# Small ribosomal subunit protein uS8A (rps2201) in Schizosaccharomyces pombe

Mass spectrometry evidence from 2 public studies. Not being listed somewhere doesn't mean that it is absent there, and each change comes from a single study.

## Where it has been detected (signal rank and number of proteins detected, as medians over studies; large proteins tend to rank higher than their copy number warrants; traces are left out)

  cultured cells [#730 of 1200 (1 study)]

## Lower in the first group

  phosphate-free medium for 4 h vs before starvation, in Schizosaccharomyces pombe whole-cell lysates: 1.5-fold
  phosphate-free medium for 8 h vs before starvation, in Schizosaccharomyces pombe whole-cell lysates: 2.5-fold
  phosphate-free medium for 12 h vs before starvation, in Schizosaccharomyces pombe whole-cell lysates: 3.1-fold
  phosphate-free medium for 24 h vs before starvation, in Schizosaccharomyces pombe whole-cell lysates: 3.6-fold